## Zfp989 Zinc finger protein 989, Mus musculus

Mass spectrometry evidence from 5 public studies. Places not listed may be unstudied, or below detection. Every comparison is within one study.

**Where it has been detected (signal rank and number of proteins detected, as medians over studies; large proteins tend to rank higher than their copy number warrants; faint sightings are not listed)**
embryonic stem cells	no. 3300 of 7200 (3 studies, 2500 to 4000)

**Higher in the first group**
2iL to serum/LIF for 1 day vs 2iL — mouse E14Tg2a embryonic stem cells — 2.1x (n=3)

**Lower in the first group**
72 h of epiblast-like cell induction vs untreated — mouse embryonic stem cells (E14TG2a) differentiated towards epiblast-like cells — 2.6x (n=4)
96 h vs 0 h — mouse embryonic stem cell-derived gastruloids — quantified only in 0 h (n=3)
120 h vs 0 h — mouse embryonic stem cell-derived gastruloids — quantified only in 0 h (n=3)